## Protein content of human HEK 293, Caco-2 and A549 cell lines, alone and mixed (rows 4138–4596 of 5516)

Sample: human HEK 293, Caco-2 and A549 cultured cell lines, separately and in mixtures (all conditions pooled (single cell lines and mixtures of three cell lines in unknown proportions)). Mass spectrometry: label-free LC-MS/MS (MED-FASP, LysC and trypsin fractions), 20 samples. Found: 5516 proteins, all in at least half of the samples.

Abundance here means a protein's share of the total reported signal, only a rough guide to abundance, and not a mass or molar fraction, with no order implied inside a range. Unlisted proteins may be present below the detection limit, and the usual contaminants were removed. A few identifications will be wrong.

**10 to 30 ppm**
ACADS Short-chain specific acyl-CoA dehydrogenase, mitochondrial
ADGRE5 Adhesion G protein-coupled receptor E5
AFG2A ATPase family gene 2 protein homolog A
AGPAT2 1-acyl-sn-glycerol-3-phosphate acyltransferase beta
AGPAT4 1-acyl-sn-glycerol-3-phosphate acyltransferase delta
AIG1 Androgen-induced gene 1 protein
AKAP8L A-kinase anchor protein 8-like
AMDHD2 N-acetylglucosamine-6-phosphate deacetylase
ANK2 Ankyrin-2
ANKRD28 Serine/threonine-protein phosphatase 6 regulatory ankyrin repeat subunit A
APOOL MICOS complex subunit MIC27
ARFIP2 Arfaptin-2
ARHGAP12 Rho GTPase-activating protein 12
ARHGAP5 Rho GTPase-activating protein 5
ARHGEF10 Rho guanine nucleotide exchange factor 10
ARID1B AT-rich interactive domain-containing protein 1B
ARMC6 Armadillo repeat-containing protein 6
ARPIN Arpin
ATG2A Autophagy-related protein 2 homolog A
ATG5 Autophagy protein 5
ATP2B4 Plasma membrane calcium-transporting ATPase 4
ATRN Attractin
B4GALT4 Beta-1,4-galactosyltransferase 4
B4GALT7 Beta-1,4-galactosyltransferase 7
B4GAT1 Beta-1,4-glucuronyltransferase 1
BABAM2 BRISC and BRCA1-A complex member 2
BAD Bcl2-associated agonist of cell death
BICC1 Protein bicaudal C homolog 1
BLOC1S2 Biogenesis of lysosome-related organelles complex 1 subunit 2
BTBD1/BTBD2 BTB/POZ domain-containing protein 1
C9orf78 Splicing factor C9orf78
CAMK1 Calcium/calmodulin-dependent protein kinase type 1
CAMSAP3 Calmodulin-regulated spectrin-associated protein 3
CAV2 Caveolin-2
CAVIN3 Caveolae-associated protein 3
CCDC134 Coiled-coil domain-containing protein 134
CDAN1 Codanin-1
CDK12 Cyclin-dependent kinase 12
CHAF1B Chromatin assembly factor 1 subunit B
CHEK1 Serine/threonine-protein kinase Chk1
CHM Rab proteins geranylgeranyltransferase component A 1
CLDND1 Claudin domain-containing protein 1
CLP1 Polyribonucleotide 5'-hydroxyl-kinase Clp1
CMSS1 Protein CMSS1
COPS8 COP9 signalosome complex subunit 8
COX11 Cytochrome c oxidase assembly protein COX11, mitochondrial
CPPED1 Serine/threonine-protein phosphatase CPPED1
CPSF4 Cleavage and polyadenylation specificity factor subunit 4
CSTF2T Cleavage stimulation factor subunit 2 tau variant
DCAF11 DDB1- and CUL4-associated factor 11
DDB2 DNA damage-binding protein 2
DDX31 ATP-dependent DNA helicase DDX31
DES Desmin
DHRS13 Dehydrogenase/reductase SDR family member 13
DHRS4/DHRS4L2 Dehydrogenase/reductase SDR family member 4
DHX40 Probable ATP-dependent RNA helicase DHX40
DICER1 Endoribonuclease Dicer
DLGAP5 Disks large-associated protein 5
DNAJB4 DnaJ homolog subfamily B member 4
DNMT3A DNA (cytosine-5)-methyltransferase 3A
DYM Dymeclin
DYNLT3 Dynein light chain Tctex-type 3
ECD Protein ecdysoneless homolog
EHMT1 Histone-lysine N-methyltransferase EHMT1
EIF4EBP1 Eukaryotic translation initiation factor 4E-binding protein 1
ERCC4 DNA repair endonuclease XPF
ESRP2 Epithelial splicing regulatory protein 2
FAM234A Protein FAM234A
FAM83D Protein FAM83D
FARP2 FERM, ARHGEF and pleckstrin domain-containing protein 2
FBXL18 F-box/LRR-repeat protein 18
FBXO21 F-box only protein 21
FBXO38 F-box only protein 38
FLYWCH2 FLYWCH family member 2
FNBP4 Formin-binding protein 4
FOXRED2 FAD-dependent oxidoreductase domain-containing protein 2
GALNS N-acetylgalactosamine-6-sulfatase
GCC1 GRIP and coiled-coil domain-containing protein 1
GDAP1 Ganglioside-induced differentiation-associated protein 1
GET1 Guided entry of tail-anchored proteins factor 1
GFM2 Ribosome-releasing factor 2, mitochondrial
GGT7 Glutathione hydrolase 7
GLCE D-glucuronyl C5-epimerase
GMNN Geminin
GNB1L Guanine nucleotide-binding protein subunit beta-like protein 1
GOSR2 Golgi SNAP receptor complex member 2
GPAT3 Glycerol-3-phosphate acyltransferase 3
GPAT4 Glycerol-3-phosphate acyltransferase 4
GPD1L Glycerol-3-phosphate dehydrogenase 1-like protein
GTF2E1 General transcription factor IIE subunit 1
H2AC21 Histone H2A type 2-B
H6PD GDH/6PGL endoplasmic bifunctional protein
HAUS2 HAUS augmin-like complex subunit 2
HDGFL3 Hepatoma-derived growth factor-related protein 3
HELZ Probable helicase with zinc finger domain
HMCES Abasic site processing protein HMCES
HMGCS2 Hydroxymethylglutaryl-CoA synthase, mitochondrial
IFT27 Intraflagellar transport protein 27 homolog
INTS14 Integrator complex subunit 14
INTS6 Integrator complex subunit 6
IQSEC1 IQ motif and SEC7 domain-containing protein 1
JUND Transcription factor JunD
KBTBD11 Kelch repeat and BTB domain-containing protein 11
KCT2 Keratinocyte-associated transmembrane protein 2
KEAP1 Kelch-like ECH-associated protein 1
KIF13B Kinesin-like protein KIF13B
KITLG Kit ligand
KLC4 Kinesin light chain 4
LCMT1 Leucine carboxyl methyltransferase 1
LGALS2 Galectin-2
LIPA Lysosomal acid lipase/cholesteryl ester hydrolase
LYRM7 Complex III assembly factor LYRM7
MAEA E3 ubiquitin-protein transferase MAEA
MED27 Mediator of RNA polymerase II transcription subunit 27
MED30 Mediator of RNA polymerase II transcription subunit 30
MED8 Mediator of RNA polymerase II transcription subunit 8
METTL17 Ribosome assembly protein METTL17, mitochondrial
MFN1 Mitofusin-1
MFSD1 Lysosomal dipeptide transporter MFSD1
MFSD5 Molybdate-anion transporter
MICOS13 MICOS complex subunit MIC13
MLYCD Malonyl-CoA decarboxylase, mitochondrial
MOCS2 Molybdopterin synthase catalytic subunit
MOCS3 Adenylyltransferase and sulfurtransferase MOCS3
MORC3 MORC family CW-type zinc finger protein 3
MPC1 Mitochondrial pyruvate carrier 1
MRPL18 Large ribosomal subunit protein uL18m
MRPL2 Large ribosomal subunit protein uL2m
MRPL54 Large ribosomal subunit protein mL54
MRPL58 Large ribosomal subunit protein mL62
MRPS11 Small ribosomal subunit protein uS11m
MRPS33 Small ribosomal subunit protein mS33
MT2A/MT1X/MT1G Metallothionein-2
MTFP1 Mitochondrial fission process protein 1
MYO19 Unconventional myosin-XIX
MYO9B Unconventional myosin-IXb
NACC1 Nucleus accumbens-associated protein 1
NBEAL1 Neurobeachin-like protein 1
NDFIP1 NEDD4 family-interacting protein 1
NDUFS6 NADH dehydrogenase [ubiquinone] iron-sulfur protein 6, mitochondrial
NEDD1 Protein NEDD1
NELFE Negative elongation factor E
NFATC2IP NFATC2-interacting protein
NFXL1 NF-X1-type zinc finger protein NFXL1
NPEPL1 Probable aminopeptidase NPEPL1
NR3C1 Glucocorticoid receptor
NRCAM Neuronal cell adhesion molecule
NSD2 Histone-lysine N-methyltransferase NSD2
NSMCE1 Non-structural maintenance of chromosomes element 1 homolog
NTMT1 N-terminal Xaa-Pro-Lys N-methyltransferase 1
NUDCD3 NudC domain-containing protein 3
ODR4 Protein odr-4 homolog
ORC6 Origin recognition complex subunit 6
OSBPL11 Oxysterol-binding protein-related protein 11
OSBPL3 Oxysterol-binding protein-related protein 3
OSGEPL1 tRNA N6-adenosine threonylcarbamoyltransferase, mitochondrial
OSTF1 Osteoclast-stimulating factor 1
P3H4 Endoplasmic reticulum protein SC65
PALLD Palladin
PANK4 4'-phosphopantetheine phosphatase
PARP14 Protein mono-ADP-ribosyltransferase PARP14
PARP4 Protein mono-ADP-ribosyltransferase PARP4
PAXBP1 PAX3- and PAX7-binding protein 1
PDP1 [Pyruvate dehydrogenase [acetyl-transferring]]-phosphatase 1, mitochondrial
PEA15 Astrocytic phosphoprotein PEA-15
PGGT1B Geranylgeranyl transferase type-1 subunit beta
PGM2L1 Glucose 1,6-bisphosphate synthase
PHF14 PHD finger protein 14
PHF8 Histone lysine demethylase PHF8
PIP4K2B Phosphatidylinositol 5-phosphate 4-kinase type-2 beta
PIP4P1 Type 1 phosphatidylinositol 4,5-bisphosphate 4-phosphatase
PIPSL Putative PIP5K1A and PSMD4-like protein
PLPP2 Phospholipid phosphatase 2
PNPLA2 Patatin-like phospholipase domain-containing protein 2
POLR1G DNA-directed RNA polymerase I subunit RPA34
POLR2L DNA-directed RNA polymerases I, II, and III subunit RPABC5
POP5 Ribonuclease P/MRP protein subunit POP5
POU2F1 POU domain, class 2, transcription factor 1
PPIG Peptidyl-prolyl cis-trans isomerase G
PPM1A Protein phosphatase 1A
PPP1R9B Neurabin-2
PPP2R5C Serine/threonine-protein phosphatase 2A 56 kDa regulatory subunit gamma isoform
PRCC Proline-rich protein PRCC
PRKAB1 5'-AMP-activated protein kinase subunit beta-1
PSENEN Gamma-secretase subunit PEN-2
PTDSS2 Phosphatidylserine synthase 2
PTMS Parathymosin
PTPN9 Tyrosine-protein phosphatase non-receptor type 9
PTPRK Receptor-type tyrosine-protein phosphatase kappa
PUS7L Pseudouridylate synthase PUS7L
RAB3D Ras-related protein Rab-3D
RAB8B Ras-related protein Rab-8B
RAB9A Ras-related protein Rab-9A
RABIF Guanine nucleotide exchange factor MSS4
RALGAPA2 Ral GTPase-activating protein subunit alpha-2
RAPH1 Ras-associated and pleckstrin homology domains-containing protein 1
RBP2 Retinol-binding protein 2
RFX1 MHC class II regulatory factor RFX1
RFX5 DNA-binding protein RFX5
RIMOC1 RAB7A-interacting MON1-CCZ1 complex subunit 1
RIN1 Ras and Rab interactor 1
RNASEH2A Ribonuclease H2 subunit A
RNF123 E3 ubiquitin-protein ligase RNF123
RNF126 E3 ubiquitin-protein ligase RNF126
RNGTT mRNA-capping enzyme
RPP25L Ribonuclease P protein subunit p25-like protein
RRAGA/RRAGB Ras-related GTP-binding protein A
RRP7A/RRP7BP Ribosomal RNA-processing protein 7 homolog A
RWDD1 RWD domain-containing protein 1
RXRB/RXRG Retinoic acid receptor RXR-beta
SAP130 Histone deacetylase complex subunit SAP130
SCAF8 SR-related and CTD-associated factor 8
SCIN Scinderin
SDF2 Stromal cell-derived factor 2
SELENOS Selenoprotein S
SEPTIN6 Septin-6
SGPP1 Sphingosine-1-phosphate phosphatase 1
SH2D4A SH2 domain-containing protein 4A
SHC1 SHC-transforming protein 1
SLC1A4 Neutral amino acid transporter A
SLC25A19 Mitochondrial thiamine pyrophosphate carrier
SLC27A3 Long-chain fatty acid transport protein 3
SLC5A3 Sodium/myo-inositol cotransporter
SLCO2B1 Solute carrier organic anion transporter family member 2B1
SMAD4 Mothers against decapentaplegic homolog 4
SMAD5/SMAD1 Mothers against decapentaplegic homolog 5
SMG8 Nonsense-mediated mRNA decay factor SMG8
SMG9 Nonsense-mediated mRNA decay factor SMG9
SNAP29 Synaptosomal-associated protein 29
SNF8 Vacuolar-sorting protein SNF8
SNX8 Sorting nexin-8
SPAG5 Sperm-associated antigen 5
SPC25 Kinetochore protein Spc25
SPDL1 Protein Spindly
STAM2 Signal transducing adapter molecule 2
STAT6 Signal transducer and activator of transcription 6
STK10 Serine/threonine-protein kinase 10
STX18 Syntaxin-18
STX5 Syntaxin-5
SUGP1 SURP and G-patch domain-containing protein 1
SUPT4H1 Transcription elongation factor SPT4
SYNJ2 Synaptojanin-2
TACC3 Transforming acidic coiled-coil-containing protein 3
TAPT1 Transmembrane anterior posterior transformation protein 1 homolog
TBL3
TENM3 Teneurin-3
TERF2IP Telomeric repeat-binding factor 2-interacting protein 1
THBS1 Thrombospondin-1
TM7SF2 Delta(14)-sterol reductase TM7SF2
TMEM11 Transmembrane protein 11, mitochondrial
TMEM115 Transmembrane protein 115
TMEM94 Transmembrane protein 94
TNRC6A Trinucleotide repeat-containing gene 6A protein
TOM1 Target of Myb1 membrane trafficking protein
TOM1L1 TOM1-like protein 1
TOP3A DNA topoisomerase 3-alpha
TOPBP1 DNA topoisomerase 2-binding protein 1
TOR1A Torsin-1A
TRAF2 TNF receptor-associated factor 2
TRAF6 TNF receptor-associated factor 6
TRAFD1 TRAF-type zinc finger domain-containing protein 1
TRAPPC11 Trafficking protein particle complex subunit 11
TRIM26 Tripartite motif-containing protein 26
TRIM56 E3 ubiquitin-protein ligase TRIM56
TRMT5 tRNA (guanine(37)-N(1))-methyltransferase
TSKU Tsukushi
TSR3 18S rRNA aminocarboxypropyltransferase
TTK Dual specificity protein kinase TTK
TUBB2A Tubulin beta-2A chain
TUBGCP4 Gamma-tubulin complex component 4
TYMP Thymidine phosphorylase
UBE2G2 Ubiquitin-conjugating enzyme E2 G2
UBXN6 UBX domain-containing protein 6
UPF3B Regulator of nonsense transcripts 3B
UQCC4 Ubiquinol-cytochrome c reductase complex assembly factor 4
USP13 Ubiquitin carboxyl-terminal hydrolase 13
USP34 Ubiquitin carboxyl-terminal hydrolase 34
UXT Protein UXT
VPS11 Vacuolar protein sorting-associated protein 11 homolog
VPS4A Vacuolar protein sorting-associated protein 4A
VTI1B Vesicle transport through interaction with t-SNAREs homolog 1B
WDR59 GATOR2 complex protein WDR59
WDR62 WD repeat-containing protein 62
XPR1 Solute carrier family 53 member 1
XXYLT1 Xyloside xylosyltransferase 1
YRDC Threonylcarbamoyl-AMP synthase
ZFP91 E3 ubiquitin-protein ligase ZFP91
ZMAT2 Zinc finger matrin-type protein 2
ZNF451 E3 SUMO-protein ligase ZNF451
ZNF622 Cytoplasmic 60S subunit biogenesis factor ZNF622
ZNF787 Zinc finger protein 787
ZWILCH Protein zwilch homolog
ZYG11B Protein zyg-11 homolog B

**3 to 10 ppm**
ABTB3 Ankyrin repeat- and BTB/POZ domain-containing protein 3
ADD2 Beta-adducin
ALAD Delta-aminolevulinic acid dehydratase
AMBRA1 Activating molecule in BECN1-regulated autophagy protein 1
AP4M1 AP-4 complex subunit mu-1
ARG2 Arginase-2, mitochondrial
ARV1 Protein ARV1
BDH2 Dehydrogenase/reductase SDR family member 6
BNIP1 Vesicle transport protein SEC20
BOLA3 BolA-like protein 3
BRD3 Bromodomain-containing protein 3
BRD7 Bromodomain-containing protein 7
BUD13 BUD13 homolog
CAB39L Calcium-binding protein 39-like
CARD19 Caspase recruitment domain-containing protein 19
CC2D1B Coiled-coil and C2 domain-containing protein 1B
CDCA8 Borealin
CDH17 Cadherin-17
CDK16 Cyclin-dependent kinase 16
CDK2AP1/CDK2AP2 Cyclin-dependent kinase 2-associated protein 1
CDKAL1 Threonylcarbamoyladenosine tRNA methylthiotransferase
CDKN2A
CDKN2AIPNL CDKN2AIP N-terminal-like protein
CEP55 Centrosomal protein of 55 kDa
CFAP36 Cilia- and flagella-associated protein 36
CHAF1A Chromatin assembly factor 1 subunit A
CHCHD1 Small ribosomal subunit protein mS37
CHRAC1 Chromatin accessibility complex protein 1
CNOT6L CCR4-NOT transcription complex subunit 6-like
COG3 Conserved oligomeric Golgi complex subunit 3
CPNE2 Copine-2
CRELD2 Protein disulfide isomerase CRELD2
CRIP2 Cysteine-rich protein 2
CSNK1G3 Casein kinase I isoform gamma-3
CUEDC2 CUE domain-containing protein 2
CYTH1 Cytohesin-1
D2HGDH D-2-hydroxyglutarate dehydrogenase, mitochondrial
DHRS11 Dehydrogenase/reductase SDR family member 11
DHRSX Polyprenol dehydrogenase
DIAPH3 Protein diaphanous homolog 3
ECE2 Endothelin-converting enzyme 2
ELOA Elongin-A
ELP6 Elongator complex protein 6
EOGT EGF domain-specific O-linked N-acetylglucosamine transferase
EPS8L1 Epidermal growth factor receptor kinase substrate 8-like protein 1
ERCC3 General transcription and DNA repair factor IIH helicase/translocase subunit XPB
ERI1 3'-5' exoribonuclease 1
ERLEC1 Endoplasmic reticulum lectin 1
ETNK1 Ethanolamine kinase 1
EXD2 Exonuclease 3'-5' domain-containing protein 2
FANCG Fanconi anemia group G protein
FBXO17 F-box only protein 17
FBXO6 F-box only protein 6
FBXW11 F-box/WD repeat-containing protein 11
FERMT1 Fermitin family homolog 1
FN3K Fructosamine-3-kinase
FNBP1L Formin-binding protein 1-like
FNTB Protein farnesyltransferase subunit beta
FRG1 Protein FRG1
FZD2 Frizzled-2
GNAQ Guanine nucleotide-binding protein G(q) subunit alpha
GRK2/GRK3 Beta-adrenergic receptor kinase 1
GRK6 G protein-coupled receptor kinase 6
GRN Progranulin
HEATR6 HEAT repeat-containing protein 6
HID1 Protein HID1
HMGN1 Non-histone chromosomal protein HMG-14
HMGN5 High mobility group nucleosome-binding domain-containing protein 5
IFT25 Intraflagellar transport protein 25 homolog
IPO13 Importin-13
IVNS1ABP Influenza virus NS1A-binding protein
KLHL22 Kelch-like protein 22
KNL1 Outer kinetochore KNL1 complex subunit KNL1
LAGE3 EKC/KEOPS complex subunit LAGE3
LENG8 Leukocyte receptor cluster member 8
LIN28B Protein lin-28 homolog B
LMBR1 Limb region 1 protein homolog
LPCAT4 Lysophospholipid acyltransferase LPCAT4
LRRC20 Leucine-rich repeat-containing protein 20
LRRC57 Leucine-rich repeat-containing protein 57
LUZP1 Leucine zipper protein 1
LYRM2 LYR motif-containing protein 2
MAN1B1 Endoplasmic reticulum mannosyl-oligosaccharide 1,2-alpha-mannosidase
MASTL Serine/threonine-protein kinase greatwall
MAZ Myc-associated zinc finger protein
MED12 Mediator of RNA polymerase II transcription subunit 12
METTL15 12S rRNA N(4)-cytidine methyltransferase METTL15
MLH1 DNA mismatch repair protein Mlh1
MMTAG2 Multiple myeloma tumor-associated protein 2
MOB3A MOB kinase activator 3A
MRPL55 Large ribosomal subunit protein mL55
MRPS21 Small ribosomal subunit protein bS21m
MT-ND1 NADH-ubiquinone oxidoreductase chain 1
MTG1 Mitochondrial ribosome-associated GTPase 1
MUC5AC Mucin-5AC
MYORG Myogenesis-regulating glycosidase
NAA30 N-alpha-acetyltransferase 30
NEDD4 E3 ubiquitin-protein ligase NEDD4
NEMP1 Nuclear envelope integral membrane protein 1
NES Nestin
NGLY1 Peptide-N(4)-(N-acetyl-beta-glucosaminyl)asparagine amidase
NHERF2 Na(+)/H(+) exchange regulatory cofactor NHE-RF2
NR2C2AP Nuclear receptor 2C2-associated protein
NSRP1 Nuclear speckle splicing regulatory protein 1
OTULINL Inactive ubiquitin thioesterase OTULINL
PCBD2 Pterin-4-alpha-carbinolamine dehydratase 2
PCLAF PCNA-associated factor
PDE1C Dual specificity calcium/calmodulin-dependent 3',5'-cyclic nucleotide phosphodiesterase 1C
PDRG1 p53 and DNA damage-regulated protein 1
PFKFB2 6-phosphofructo-2-kinase/fructose-2,6-bisphosphatase 2
PHACTR4 Phosphatase and actin regulator 4
PIH1D1 PIH1 domain-containing protein 1
PIK3R2 Phosphatidylinositol 3-kinase regulatory subunit beta
PIN1 Peptidyl-prolyl cis-trans isomerase NIMA-interacting 1
PLEKHA5 Pleckstrin homology domain-containing family A member 5
POLR3B DNA-directed RNA polymerase III subunit RPC2
POM121 Nuclear envelope pore membrane protein POM 121
RAB5IF GEL complex subunit OPTI
RALBP1 RalA-binding protein 1
RCC1L RCC1-like G exchanging factor-like protein
RDH13 Retinol dehydrogenase 13
REXO4 RNA exonuclease 4
RFK Riboflavin kinase
RHBDD2 Rhomboid domain-containing protein 2
RNASEH2B Ribonuclease H2 subunit B
SCRN3 Secernin-3
SDSL Serine dehydratase-like
SEC24D Protein transport protein Sec24D
SELENOI Ethanolaminephosphotransferase 1
SFXN2 Sideroflexin-2
SH3GLB2 Endophilin-B2
SHARPIN Sharpin
SIRT1 NAD-dependent protein deacetylase sirtuin-1
SLC22A3 Solute carrier family 22 member 3
SLC33A1 Acetyl-coenzyme A transporter 1
SLC39A7 Zinc transporter SLC39A7
SLC41A3 Solute carrier family 41 member 3
SMARCAL1 SWI/SNF-related matrix-associated actin-dependent regulator of chromatin subfamily A-like protein 1
SMIM7 Small integral membrane protein 7
SPAG1 Sperm-associated antigen 1
SRFBP1 Serum response factor-binding protein 1
SRGAP2 SLIT-ROBO Rho GTPase-activating protein 2
STK3 Serine/threonine-protein kinase 3
STX16 Syntaxin-16
STX3 Syntaxin-3
SYNGR1 Synaptogyrin-1
TAF5 Transcription initiation factor TFIID subunit 5
TBP/TBPL2 TATA-box-binding protein
TJP3 Tight junction protein ZO-3
TMBIM6 Bax inhibitor 1
TMEM102 Transmembrane protein 102
TMEM160 Transmembrane protein 160
TMEM259 Membralin
TMEM45B Transmembrane protein 45B
TMX4 Thioredoxin-related transmembrane protein 4
TRABD TraB domain-containing protein
TRMT61A tRNA (adenine(58)-N(1))-methyltransferase catalytic subunit TRMT61A
UBE2H Ubiquitin-conjugating enzyme E2 H
UEVLD Ubiquitin-conjugating enzyme E2 variant 3
VAMP7 Vesicle-associated membrane protein 7
VEZF1 Vascular endothelial zinc finger 1
WDR41 WD repeat-containing protein 41
WDR76 WD repeat-containing protein 76
WLS Protein wntless homolog
ZNF346 Zinc finger protein 346
ZNF428 Zinc finger protein 428